# Bordetella pertussis rpsH Small ribosomal subunit protein uS8

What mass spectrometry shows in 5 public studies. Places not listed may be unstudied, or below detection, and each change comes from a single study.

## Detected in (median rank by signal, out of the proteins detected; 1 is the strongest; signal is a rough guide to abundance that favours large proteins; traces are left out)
cultured cells [rank 280 of 1500 (4 studies, 87 to 660)]

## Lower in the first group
iron-depleted vs iron-replete medium, wild type, in Bordetella pertussis Tohama I cultured in Steiner-Scholte medium: 1.7x (n=4)
18 h 45 min vs 12 h of batch culture, in Bordetella pertussis Tohama I cells from batch bioreactor cultures in chemically defined Stainer-Scholte-derived medium: 1.7x (n=3)